Title: Npm3, Nucleoplasmin-3, Rattus norvegicus

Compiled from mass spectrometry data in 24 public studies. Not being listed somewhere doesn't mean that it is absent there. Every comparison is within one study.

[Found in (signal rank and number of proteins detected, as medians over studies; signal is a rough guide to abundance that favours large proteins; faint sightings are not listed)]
- testis  rank 600 of 4400 (2 studies, 390 to 820)
- primitive heart tube  rank 900 of 7100 (1 study)
- heart primordium  rank 1000 of 7200 (1 study)
- INS-1 cells  rank 1100 of 5000 (1 study)
- atrial cardiomyocytes  rank 1100 of 4400 (1 study)
- NR8383 cells  rank 1700 of 6000 (1 study)
- INS-1E cells  rank 2200 of 10000 (1 study)
- astrocytes  rank 1400 of 3700 (1 study)
- ovary  rank 1200 of 2400 (1 study)
- PC12 cells  rank 1700 of 3700 (2 studies, 1500 to 1800)
- thymus  rank 1800 of 3800 (1 study)
- bone marrow mesenchymal stromal cells  rank 2700 of 7300 (1 study)
- spermatids  rank 2400 of 4200 (1 study)
- lung  rank 3300 of 7600 (2 studies, 3200 to 3400)
- RCS cells  rank 2200 of 3400 (1 study)
- cultured neuronal cells  rank 3200 of 6300 (1 study)
- spermatocytes  rank 2700 of 4300 (1 study)
- kidney  rank 3700 of 7600 (2 studies, 2500 to 5000)
- submandibular gland  rank 3200 of 4700 (1 study)
- right atrium  rank 3800 of 5700 (1 study)
- left atrium  rank 3900 of 5600 (1 study)

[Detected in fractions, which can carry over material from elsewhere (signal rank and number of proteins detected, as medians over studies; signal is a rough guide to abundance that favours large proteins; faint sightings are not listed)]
- INS-1E cells, membranes  rank 1100 of 9300 (1 study)
- INS-1E cells, nucleus  rank 1700 of 9300 (1 study)

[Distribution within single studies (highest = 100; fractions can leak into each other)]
- testis 100, skeletal muscle 8, lung 6, kidney 5
- microvascular fragment spheroids 100, angiotumoroids 48, tumor cell spheroids 35
- fractions of INS-1E cells: membranes 100, nucleus 77, whole 48, cytoplasm 11

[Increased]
- Tbx18 transduction vs GFP transduction, in neonatal rat ventricular myocytes in culture: 1.3× (n=5)

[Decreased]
- angiotumoroid (tumor cells plus microvascular fragments) vs microvascular fragment spheroid, in angiotumoroids of primary rat breast tumor cells co-cultured with adipose-derived microvascular fragments in low-attachment culture vs spheroids of rat adipose-derived microvascular fragments grown in low-attachment culture: 2× (n=4)

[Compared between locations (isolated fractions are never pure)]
- cytoplasm vs total lysate, in Rattus norvegicus INS-1E cells: 5.8× lower (n=3)
- membrane fraction vs total lysate, in Rattus norvegicus INS-1E cells: 1.7× higher (n=3)
- testis vs kidney, in Rattus norvegicus: 21× higher (n=4)

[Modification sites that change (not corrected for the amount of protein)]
- S154 phosphorylation (D3ZYK9): TPA vs untreated, in differentiated rat L6 myotubes: 14× lower (n=3)